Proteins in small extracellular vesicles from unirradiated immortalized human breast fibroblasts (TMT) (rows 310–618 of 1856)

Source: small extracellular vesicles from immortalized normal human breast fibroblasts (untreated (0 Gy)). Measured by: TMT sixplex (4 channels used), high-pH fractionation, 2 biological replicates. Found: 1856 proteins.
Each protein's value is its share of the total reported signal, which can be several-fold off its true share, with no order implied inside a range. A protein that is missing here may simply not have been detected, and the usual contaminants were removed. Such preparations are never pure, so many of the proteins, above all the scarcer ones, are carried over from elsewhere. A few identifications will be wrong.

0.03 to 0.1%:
* ANGPTL2, Angiopoietin-related protein 2: usual location: secreted
* C4A, Complement C4-A: usual location: secreted and synapse
* CAP1, Adenylyl cyclase-associated protein 1: usual location: cell membrane
* CD109, CD109 antigen: usual location: cell membrane
* CD55, Complement decay-accelerating factor: usual location: cell membrane and secreted
* CLDN11, Claudin-11: usual location: cell junction and tight junction
* CLEC11A, C-type lectin domain family 11 member A: usual location: cytoplasm and secreted
* CLTA, Clathrin light chain A: usual location: cytoplasmic vesicle membrane and membrane
* CRTAP, Cartilage-associated protein: usual location: secreted and extracellular space
* DYNC1I2, Cytoplasmic dynein 1 intermediate chain 2: usual location: cytoplasm and cytoskeleton
* EIF3H, Eukaryotic translation initiation factor 3 subunit H: usual location: cytoplasm
* FAT1, Protocadherin Fat 1: usual location: cell membrane and nucleus
* GBA1, Lysosomal acid glucosylceramidase: usual location: lysosome
* HEXB, Beta-hexosaminidase subunit beta: usual location: lysosome and cytoplasmic vesicle
* LAMA5, Laminin subunit alpha-5: usual location: secreted and extracellular space
* LAP3, Cytosol aminopeptidase: usual location: cytoplasm
* LMNA, Prelamin-A/C: usual location: nucleus and nucleoplasm
* OLFML2B, Olfactomedin-like protein 2B: usual location: secreted
* PPIB, Peptidyl-prolyl cis-trans isomerase B: usual location: virion and endoplasmic reticulum
* PSMD14, 26S proteasome non-ATPase regulatory subunit 14
* PTGFRN, Prostaglandin F2 receptor negative regulator: usual location: endoplasmic reticulum and Golgi
* RAB1A, Ras-related protein Rab-1A: usual location: Golgi and endoplasmic reticulum
* RAC1, Ras-related C3 botulinum toxin substrate 1: usual location: cell membrane and melanosome
* RAN, GTP-binding nuclear protein Ran: usual location: nucleus and cytoplasm
* RPL14, Large ribosomal subunit protein eL14: usual location: cytoplasm
* RPL18, Large ribosomal subunit protein eL18: usual location: cytoplasm and cytosol
* RPL34, Large ribosomal subunit protein eL34: usual location: cytoplasm and cytosol
* RPL37A, Large ribosomal subunit protein eL43: usual location: cytoplasm
* SMC2, Structural maintenance of chromosomes protein 2: usual location: nucleus and cytoplasm
* SVEP1, Sushi, von Willebrand factor type A, EGF and pentraxin domain-containing protein 1: usual location: secreted and nucleus
* TKT, Transketolase
* TUBB, Tubulin beta chain: usual location: cytoplasm and cytoskeleton

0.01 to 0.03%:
* AARS1, Alanine--tRNA ligase, cytoplasmic: usual location: cytoplasm and nucleus
* ACO1, Cytoplasmic aconitate hydratase: usual location: cytoplasm and cytosol
* ACOT7, Cytosolic acyl coenzyme A thioester hydrolase: usual location: cytoplasm and cytosol
* ACTR2, Actin-related protein 2: usual location: cytoplasm and cytoskeleton
* AHCY, Adenosylhomocysteinase: usual location: cytoplasm and melanosome
* AHNAK, Neuroblast differentiation-associated protein AHNAK: usual location: nucleus
* AIMP2, Aminoacyl tRNA synthase complex-interacting multifunctional protein 2: usual location: cytoplasm and cytosol
* AKR1B1, Aldo-keto reductase family 1 member B1: usual location: cytoplasm
* AKR1C1, Aldo-keto reductase family 1 member C1: usual location: cytoplasm and cytosol
* ALDH16A1, Aldehyde dehydrogenase family 16 member A1
* AMPD2, AMP deaminase 2
* ANGPT1, Angiopoietin-1: usual location: secreted
* ANXA7, Annexin A7
* ARL8B, ADP-ribosylation factor-like protein 8B: usual location: late endosome membrane and lysosome
* ARPC1A, Actin-related protein 2/3 complex subunit 1A: usual location: cytoplasm and cytoskeleton
* ARPC3, Actin-related protein 2/3 complex subunit 3: usual location: cytoplasm and cytoskeleton
* ARPC4, Actin-related protein 2/3 complex subunit 4: usual location: cytoplasm and cytoskeleton
* ARPC5L, Actin-related protein 2/3 complex subunit 5-like protein: usual location: cytoplasm and cytoskeleton
* ASNS, Asparagine synthetase [glutamine-hydrolyzing]
* ASPN, Asporin: usual location: secreted and extracellular space
* ATIC, Bifunctional purine biosynthesis protein ATIC: usual location: cytoplasm and cytosol
* ATL3, Atlastin-3: usual location: endoplasmic reticulum
* ATP2B4, Plasma membrane calcium-transporting ATPase 4: usual location: cell membrane and cell projection
* ATP5F1A, ATP synthase F(1) complex subunit alpha, mitochondrial: usual location: mitochondrion and cell membrane
* ATP6V1A, V-type proton ATPase catalytic subunit A: usual location: cytoplasm and cytosol
* ATP6V1B2, V-type proton ATPase subunit B, brain isoform: usual location: apical cell membrane and melanosome
* ATP6V1E1, V-type proton ATPase subunit E 1: usual location: apical cell membrane and cytoplasmic vesicle
* B2M, Beta-2-microglobulin: usual location: secreted and cell surface
* BAG2, BAG family molecular chaperone regulator 2
* BASP1, Brain acid soluble protein 1: usual location: cell membrane and cell projection
* BCAP31, B-cell receptor-associated protein 31: usual location: endoplasmic reticulum
* BMPER, BMP-binding endothelial regulator protein: usual location: secreted
* BSG, Basigin: usual location: melanosome and cell membrane
* BUB3, Mitotic checkpoint protein BUB3: usual location: nucleus and chromosome
* CALM1, Calmodulin-1: usual location: cytoplasm and cytoskeleton
* CALR, Calreticulin: usual location: endoplasmic reticulum and cytoplasm
* CALU, Calumenin: usual location: endoplasmic reticulum and Golgi
* CAMK2G, Calcium/calmodulin-dependent protein kinase type II subunit gamma: usual location: sarcoplasmic reticulum membrane
* CAND1, Cullin-associated NEDD8-dissociated protein 1: usual location: cytoplasm and nucleus
* CANX, Calnexin: usual location: endoplasmic reticulum and mitochondrion
* CAVIN1, Caveolae-associated protein 1: usual location: membrane and caveola
* CCAR2, Cell cycle and apoptosis regulator protein 2: usual location: nucleus and cytoplasm
* CCDC80, Coiled-coil domain-containing protein 80: usual location: secreted and extracellular space
* CCN1, CCN family member 1: usual location: secreted
* CD46, Membrane cofactor protein: usual location: cytoplasmic vesicle and secretory vesicle
* CD47, Leukocyte surface antigen CD47: usual location: cell membrane
* CD59, CD59 glycoprotein: usual location: cell membrane and secreted
* CDC42, Cell division control protein 42 homolog: usual location: cell membrane and cytoplasm
* CDK1, Cyclin-dependent kinase 1: usual location: nucleus and cytoplasm
* CFL1, Cofilin-1: usual location: nucleus and cytoplasm
* CLSTN1, Calsyntenin-1: usual location: postsynaptic cell membrane and endoplasmic reticulum
* CLUH, Clustered mitochondria protein homolog: usual location: cytoplasm and cytoplasmic granule
* COL7A1, Collagen alpha-1(VII) chain: usual location: secreted and extracellular space
* COLGALT1, Procollagen galactosyltransferase 1: usual location: endoplasmic reticulum
* COPE, Coatomer subunit epsilon: usual location: cytoplasm and Golgi
* COPS4, COP9 signalosome complex subunit 4: usual location: cytoplasm and nucleus
* CORO1C, Coronin-1C: usual location: cell membrane and cell projection
* CP, Ceruloplasmin: usual location: secreted
* CRIM1, Cysteine-rich motor neuron 1 protein: usual location: secreted and cell membrane
* CS, Citrate synthase, mitochondrial: usual location: mitochondrion
* CSDE1, Cold shock domain-containing protein E1: usual location: cytoplasm and stress granule
* CSE1L, Exportin-2: usual location: cytoplasm and nucleus
* CTHRC1, Collagen triple helix repeat-containing protein 1: usual location: secreted and extracellular space
* CTNNA1, Catenin alpha-1: usual location: cytoplasm and cytoskeleton
* CTSA, Lysosomal protective protein: usual location: lysosome
* CTSD, Cathepsin D: usual location: lysosome and melanosome
* DCTN2, Dynactin subunit 2: usual location: cytoplasm and cytoskeleton
* DCTN3, Dynactin subunit 3: usual location: cytoplasm and cytoskeleton
* DDB1, DNA damage-binding protein 1: usual location: cytoplasm and nucleus
* DHX9, ATP-dependent RNA helicase A: usual location: nucleus and nucleoplasm
* DLST, Dihydrolipoyllysine-residue succinyltransferase component of 2-oxoglutarate dehydrogenase complex, mitochondrial: usual location: mitochondrion and nucleus
* DNPEP, Aspartyl aminopeptidase: usual location: cytoplasm
* DOCK7, Dedicator of cytokinesis protein 7: usual location: cell projection and axon
* DYNLL1, Dynein light chain 1, cytoplasmic: usual location: cytoplasm and cytoskeleton
* ECM1, Extracellular matrix protein 1: usual location: secreted and extracellular space
* EEF1D, Elongation factor 1-delta: usual location: nucleus
* EFEMP1, EGF-containing fibulin-like extracellular matrix protein 1: usual location: secreted and extracellular space
* EFEMP2, EGF-containing fibulin-like extracellular matrix protein 2: usual location: secreted and extracellular space
* EGFR, Epidermal growth factor receptor: usual location: cell membrane and endoplasmic reticulum
* EHD1, EH domain-containing protein 1: usual location: recycling endosome membrane and early endosome membrane
* EHD2, EH domain-containing protein 2: usual location: cell membrane and membrane
* EIF2S1, Eukaryotic translation initiation factor 2 subunit 1: usual location: cytoplasm and stress granule
* EIF2S3, Eukaryotic translation initiation factor 2 subunit 3: usual location: cytoplasm and cytosol
* EIF3D, Eukaryotic translation initiation factor 3 subunit D: usual location: cytoplasm
* EIF3F, Eukaryotic translation initiation factor 3 subunit F: usual location: cytoplasm
* EIF3G, Eukaryotic translation initiation factor 3 subunit G: usual location: cytoplasm and nucleus
* EIF3I, Eukaryotic translation initiation factor 3 subunit I: usual location: cytoplasm
* EIF3M, Eukaryotic translation initiation factor 3 subunit M: usual location: cytoplasm
* EIF4G1, Eukaryotic translation initiation factor 4 gamma 1: usual location: cytoplasm and nucleus
* ENPP2, Autotaxin: usual location: secreted
* EPHA2, Ephrin type-A receptor 2: usual location: cell membrane and cell projection
* EXT1, Exostosin-1: usual location: Golgi and endoplasmic reticulum
* FAP, Prolyl endopeptidase FAP: usual location: cell surface and cell membrane
* FBLN5, Fibulin-5: usual location: secreted and extracellular space
* FEN1, Flap endonuclease 1: usual location: nucleus and nucleolus
* FH, Fumarate hydratase, mitochondrial: usual location: mitochondrion and cytoplasm
* FKBP10, Peptidyl-prolyl cis-trans isomerase FKBP10: usual location: endoplasmic reticulum
* FST, Follistatin: usual location: secreted and nucleus
* FSTL1, Follistatin-related protein 1: usual location: secreted
* G6PD, Glucose-6-phosphate 1-dehydrogenase: usual location: cytoplasm and cytosol
* GART, Trifunctional purine biosynthetic protein adenosine-3
* GCN1, Stalled ribosome sensor GCN1: usual location: cytoplasm
* GDI2, Rab GDP dissociation inhibitor beta: usual location: cytoplasm and membrane
* GNB2, Guanine nucleotide-binding protein G(I)/G(S)/G(T) subunit beta-2: usual location: cytoplasm and perinuclear region
* GPI, Glucose-6-phosphate isomerase: usual location: cytoplasm and secreted
* GPS1, COP9 signalosome complex subunit 1: usual location: cytoplasm and nucleus
* GRN, Progranulin: usual location: secreted and lysosome
* GSTO1, Glutathione S-transferase omega-1: usual location: cytoplasm and cytosol
* GUSB, Beta-glucuronidase: usual location: lysosome
* GYS1, Glycogen [starch] synthase, muscle
* H1-5, Histone H1.5: usual location: nucleus and chromosome
* H2BC26, Histone H2B type 3-B: usual location: nucleus and chromosome
* HGS, Hepatocyte growth factor-regulated tyrosine kinase substrate: usual location: cytoplasm and early endosome membrane
* HLA-A, HLA class I histocompatibility antigen, A alpha chain: usual location: cell membrane and endoplasmic reticulum
* HNRNPC, Heterogeneous nuclear ribonucleoproteins C1/C2: usual location: nucleus
* HNRNPK, Heterogeneous nuclear ribonucleoprotein K: usual location: cytoplasm and nucleus
* HNRNPU, Heterogeneous nuclear ribonucleoprotein U: usual location: nucleus and chromosome
* HSPA1B, Heat shock 70 kDa protein 1B: usual location: cytoplasm and cytoskeleton
* HSPA4, Heat shock 70 kDa protein 4: usual location: cytoplasm
* HSPD1, 60 kDa heat shock protein, mitochondrial: usual location: mitochondrion
* HUWE1, E3 ubiquitin-protein ligase HUWE1: usual location: cytoplasm and nucleus
* HYOU1, Hypoxia up-regulated protein 1: usual location: endoplasmic reticulum
* IDH1, Isocitrate dehydrogenase [NADP] cytoplasmic: usual location: cytoplasm and cytosol
* IMPDH2, Inosine-5'-monophosphate dehydrogenase 2: usual location: cytoplasm and nucleus
* INHBA, Inhibin beta A chain: usual location: secreted
* IPO5, Importin-5: usual location: cytoplasm and nucleus
* IPO7, Importin-7: usual location: cytoplasm and nucleus
* IQGAP1, Ras GTPase-activating-like protein IQGAP1: usual location: cell membrane and nucleus
* ITGA4, Integrin alpha-4: usual location: membrane
* ITGA5, Integrin alpha-5: usual location: cell membrane and cell junction
* KLC1, Kinesin light chain 1: usual location: cell projection and growth cone
* KLKB1, Plasma kallikrein: usual location: secreted
* LARS1, Leucine--tRNA ligase, cytoplasmic: usual location: cytoplasm
* LDHB, L-lactate dehydrogenase B chain: usual location: cytoplasm and mitochondrion
* LDLR, Low-density lipoprotein receptor: usual location: cell membrane and membrane
* LOXL1, Lysyl oxidase homolog 1: usual location: secreted and extracellular space
* LOXL3, Lysyl oxidase homolog 3: usual location: secreted and extracellular space
* MAN1A1, Mannosyl-oligosaccharide 1,2-alpha-mannosidase IA: usual location: Golgi
* MARS1, Methionine--tRNA ligase, cytoplasmic: usual location: cytoplasm and cytosol
* MASP1, Mannan-binding lectin serine protease 1: usual location: secreted
* MCM2, DNA replication licensing factor MCM2: usual location: nucleus and chromosome
* MCM3, DNA replication licensing factor MCM3: usual location: nucleus and chromosome
* MCM4, DNA replication licensing factor MCM4: usual location: nucleus and chromosome
* MCM5, DNA replication licensing factor MCM5: usual location: nucleus and chromosome
* MCM6, DNA replication licensing factor MCM6: usual location: nucleus and chromosome
* MCM7, DNA replication licensing factor MCM7: usual location: nucleus and chromosome
* MFAP4, Microfibril-associated glycoprotein 4: usual location: secreted and extracellular space
* MTHFD1, C-1-tetrahydrofolate synthase, cytoplasmic: usual location: cytoplasm
* MXRA8, Matrix remodeling-associated protein 8: usual location: cell membrane and cell junction
* MYH10, Myosin-10: usual location: cell projection and lamellipodium
* MYL12B, Myosin regulatory light chain 12B
* MYO1C, Unconventional myosin-Ic: usual location: cytoplasm and nucleus
* NAP1L1, Nucleosome assembly protein 1-like 1: usual location: nucleus and melanosome
* NCL, Nucleolin: usual location: nucleus and nucleolus
* NIBAN2, Protein Niban 2: usual location: cytoplasm and cytosol
* NME2, Nucleoside diphosphate kinase B: usual location: cytoplasm and cell projection
* NONO, Non-POU domain-containing octamer-binding protein: usual location: nucleus and nucleolus
* NPC1, NPC intracellular cholesterol transporter 1: usual location: late endosome membrane and lysosome
* NTN4, Netrin-4: usual location: secreted and extracellular space
* OLFML1, Olfactomedin-like protein 1: usual location: secreted
* P3H1, Prolyl 3-hydroxylase 1: usual location: endoplasmic reticulum and secreted
* P4HA1, Prolyl 4-hydroxylase subunit alpha-1: usual location: endoplasmic reticulum
* P4HA2, Prolyl 4-hydroxylase subunit alpha-2: usual location: endoplasmic reticulum
* PAICS, Bifunctional phosphoribosylaminoimidazole carboxylase/phosphoribosylaminoimidazole succinocarboxamide synthetase
* PAMR1, Inactive serine protease PAMR1: usual location: secreted
* PAPSS2, Bifunctional 3'-phosphoadenosine 5'-phosphosulfate synthase 2
* PDGFRB, Platelet-derived growth factor receptor beta: usual location: cell membrane and cytoplasmic vesicle
* PDIA3, Protein disulfide-isomerase A3: usual location: endoplasmic reticulum and melanosome
* PFKL, ATP-dependent 6-phosphofructokinase, liver type: usual location: cytoplasm
* PFN1, Profilin-1: usual location: cytoplasm and cytoskeleton
* PGAM1, Phosphoglycerate mutase 1
* PGD, 6-phosphogluconate dehydrogenase, decarboxylating: usual location: cytoplasm
* PGK1, Phosphoglycerate kinase 1: usual location: cytoplasm and cytosol
* PLAT, Tissue-type plasminogen activator: usual location: secreted and extracellular space
* PLOD2, Procollagen-lysine,2-oxoglutarate 5-dioxygenase 2: usual location: rough endoplasmic reticulum membrane
* PLSCR1, Phospholipid scramblase 1: usual location: cell membrane and nucleus
* POLR2B, DNA-directed RNA polymerase II subunit RPB2: usual location: nucleus
* PPP1CA, Serine/threonine-protein phosphatase PP1-alpha catalytic subunit: usual location: cytoplasm and nucleus
* PPP2CB, Serine/threonine-protein phosphatase 2A catalytic subunit beta isoform: usual location: cytoplasm and nucleus
* PRCP, Lysosomal Pro-X carboxypeptidase: usual location: lysosome
* PRDX4, Peroxiredoxin-4: usual location: cytoplasm and endoplasmic reticulum
* PRKAR2A, cAMP-dependent protein kinase type II-alpha regulatory subunit: usual location: cytoplasm and cell membrane
* PRMT1, Protein arginine N-methyltransferase 1: usual location: nucleus and nucleoplasm
* PRMT5, Protein arginine N-methyltransferase 5: usual location: cytoplasm and nucleus
* PRPF19, Pre-mRNA-processing factor 19: usual location: nucleus and nucleoplasm
* PRSS23, Serine protease 23: usual location: secreted
* PSAP, Prosaposin: usual location: lysosome and secreted
* PSG5, Pregnancy-specific beta-1-glycoprotein 5: usual location: secreted
* PSMB8, Proteasome subunit beta type-8: usual location: cytoplasm and nucleus
* PSMD7, 26S proteasome non-ATPase regulatory subunit 7
* PSMD8, 26S proteasome non-ATPase regulatory subunit 8
* PTTG1IP, Pituitary tumor-transforming gene 1 protein-interacting protein: usual location: membrane and cytoplasm
* PYGB, Glycogen phosphorylase, brain form
* RAB11B, Ras-related protein Rab-11B: usual location: recycling endosome membrane and cytoplasmic vesicle
* RAB5C, Ras-related protein Rab-5C: usual location: cell membrane and early endosome membrane
* RALA, Ras-related protein Ral-A: usual location: cell membrane and cleavage furrow
* RAP1B, Ras-related protein Rap-1b: usual location: cell membrane and cytoplasm
* RARS1, Arginine--tRNA ligase, cytoplasmic: usual location: cytoplasm and cytosol
* RECQL, ATP-dependent DNA helicase Q1: usual location: nucleus
* RHOA, Transforming protein RhoA: usual location: cell membrane and cytoplasm
* RNF213, E3 ubiquitin-protein ligase RNF213: usual location: cytoplasm and cytosol
* RPL23A, Large ribosomal subunit protein uL23: usual location: cytoplasm and nucleus
* RPL27A, Large ribosomal subunit protein uL15: usual location: cytoplasm
* RPL29, Large ribosomal subunit protein eL29: usual location: cytoplasm
* RPL30, Large ribosomal subunit protein eL30: usual location: cytoplasm
* RPL32, Large ribosomal subunit protein eL32: usual location: cytoplasm
* RPL35, Large ribosomal subunit protein uL29: usual location: cytoplasm
* RPL36, Large ribosomal subunit protein eL36: usual location: cytoplasm and cytosol
* RPL38, Large ribosomal subunit protein eL38: usual location: cytoplasm
* RPL9, Large ribosomal subunit protein uL6: usual location: cytoplasm
* RPLP2, Large ribosomal subunit protein P2
* RPS12, Small ribosomal subunit protein eS12: usual location: cytoplasm and nucleus
* RPS14, Small ribosomal subunit protein uS11: usual location: cytoplasm and nucleus
* RPS17, Small ribosomal subunit protein eS17: usual location: cytoplasm and nucleus
* RPS20, Small ribosomal subunit protein uS10: usual location: cytoplasm
* RPS24, Small ribosomal subunit protein eS24: usual location: cytoplasm and nucleus
* RPS26, Small ribosomal subunit protein eS26: usual location: cytoplasm and cytosol
* RPS7, Small ribosomal subunit protein eS7: usual location: cytoplasm and cytoskeleton
* RRAS, Ras-related protein R-Ras: usual location: cell membrane
* RRAS2, Ras-related protein R-Ras2: usual location: cell membrane and Golgi
* RTCB, RNA-splicing ligase RtcB homolog: usual location: nucleus and cytoplasm
* RTN3, Reticulon-3: usual location: endoplasmic reticulum and Golgi
* S100A11, Protein S100-A11: usual location: cytoplasm and nucleus
* S100A4, Protein S100-A4: usual location: secreted and nucleus
* S100A6, Protein S100-A6: usual location: nucleus and cytoplasm
* SARS1, Serine--tRNA ligase, cytoplasmic: usual location: cytoplasm and nucleus
* SEC13, Protein SEC13 homolog: usual location: cytoplasmic vesicle and copii-coated vesicle membrane
* SEC22B, Vesicle-trafficking protein SEC22b: usual location: endoplasmic reticulum and Golgi
* SEPTIN2, Septin-2: usual location: cytoplasm and cytoskeleton
* SEPTIN7, Septin-7: usual location: cytoplasm and chromosome
* SERINC1, Serine incorporator 1: usual location: endoplasmic reticulum
* SERPINB2, Plasminogen activator inhibitor 2: usual location: cytoplasm and secreted
* SERPINH1, Serpin H1: usual location: endoplasmic reticulum
* SF3B1, Splicing factor 3B subunit 1: usual location: nucleus
* SF3B2, Splicing factor 3B subunit 2: usual location: nucleus
* SF3B3, Splicing factor 3B subunit 3: usual location: nucleus
* SHMT2, Serine hydroxymethyltransferase, mitochondrial: usual location: mitochondrion and cytoplasm
* SKIC3, Superkiller complex protein 3: usual location: cytoplasm and nucleus
* SLC3A2, Amino acid transporter heavy chain SLC3A2: usual location: apical cell membrane and cell membrane
* SLC44A2, Choline transporter-like protein 2: usual location: cell membrane and mitochondrion
* SLIT3, Slit homolog 3 protein: usual location: secreted
* SMC4, Structural maintenance of chromosomes protein 4: usual location: nucleus and cytoplasm
* SNRNP200, U5 small nuclear ribonucleoprotein 200 kDa helicase: usual location: nucleus
* SNX6, Sorting nexin-6: usual location: early endosome and early endosome membrane
* SOD3, Extracellular superoxide dismutase [Cu-Zn]: usual location: secreted and extracellular space
* SRGN, Serglycin: usual location: cytoplasmic granule and cytolytic granule
* STAT1, Signal transducer and activator of transcription 1-alpha/beta: usual location: cytoplasm and nucleus
* STOM, Stomatin: usual location: cell membrane and cytoplasm
* STRAP, Serine-threonine kinase receptor-associated protein: usual location: cytoplasm and nucleus
* TAGLN2, Transgelin-2
* TARS1, Threonine--tRNA ligase 1, cytoplasmic: usual location: cytoplasm
* TGFB1, Transforming growth factor beta-1 proprotein: usual location: secreted and extracellular space
* TGOLN2, Trans-Golgi network integral membrane protein 2: usual location: cell membrane and Golgi
* THSD4, Thrombospondin type-1 domain-containing protein 4: usual location: secreted and extracellular space
* THY1, Thy-1 membrane glycoprotein: usual location: cell membrane
* TIMP3, Metalloproteinase inhibitor 3: usual location: secreted and extracellular space
* TMEM119, Transmembrane protein 119: usual location: cell membrane and cytoplasm
* TRIM28, Transcription intermediary factor 1-beta: usual location: nucleus
* TSG101, Tumor susceptibility gene 101 protein: usual location: cytoplasm and early endosome membrane
* TSPAN3, Tetraspanin-3: usual location: membrane
* TTYH3, Protein tweety homolog 3: usual location: cell membrane
* TUBA1A, Tubulin alpha-1A chain: usual location: cytoplasm and cytoskeleton
* TUBA4A, Tubulin alpha-4A chain: usual location: cytoplasm and cytoskeleton
* TUBB3, Tubulin beta-3 chain: usual location: cytoplasm and cytoskeleton
* TUBB6, Tubulin beta-6 chain: usual location: cytoplasm and cytoskeleton
* UAP1, UDP-N-acetylhexosamine pyrophosphorylase: usual location: cytoplasm and cytosol
* UGDH, UDP-glucose 6-dehydrogenase
* UPF1, Regulator of nonsense transcripts 1: usual location: cytoplasm and p-body
* VARS1, Valine--tRNA ligase
* VAT1, Synaptic vesicle membrane protein VAT-1 homolog: usual location: cytoplasm and mitochondrion
* VPS35, Vacuolar protein sorting-associated protein 35: usual location: cytoplasm and membrane
* XPO1, Exportin-1: usual location: cytoplasm and nucleus
* YWHAE, 14-3-3 protein epsilon: usual location: nucleus and cytoplasm
* YWHAG, 14-3-3 protein gamma: usual location: cytoplasm and cytosol
* YWHAH, 14-3-3 protein eta
* YWHAZ, 14-3-3 protein zeta/delta: usual location: cytoplasm and melanosome
* ZZEF1, Zinc finger ZZ-type and EF-hand domain-containing protein 1